SHexCer 18:1;O2/22:0

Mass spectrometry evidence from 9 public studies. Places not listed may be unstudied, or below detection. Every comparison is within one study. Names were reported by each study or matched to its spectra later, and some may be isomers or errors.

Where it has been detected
brain (Mus musculus)	2 studies
basal ganglia (Mus musculus)	2 studies
cerebellum (Mus musculus)	2 studies
cerebral cortex (Mus musculus)	2 studies
hippocampus (Mus musculus)	2 studies
hypothalamus (Mus musculus)	2 studies
medulla (Mus musculus)	2 studies
midbrain (Mus musculus)	2 studies
pons (Mus musculus)	2 studies
thalamus (Mus musculus)	2 studies
blood plasma (Homo sapiens)	1 study
superior frontal white matter (Homo sapiens)	1 study
superior parietal grey matter (Homo sapiens)	1 study
superior parietal white matter (Homo sapiens)	1 study
hippocampus (Homo sapiens)	1 study
cortical neurons (Mus musculus)	1 study
olfactory bulb (Mus musculus)	1 study
cerebrum (Mus musculus)	1 study

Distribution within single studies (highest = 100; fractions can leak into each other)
Mus musculus: medulla 100, pons 95, thalamus 78, cerebellum 70, down to olfactory bulb 23

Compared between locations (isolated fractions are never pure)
olfactory bulb vs cerebral cortex — brain regions of 92-week-old wild-type C57BL/6N mice — 1.9-fold lower (n=15)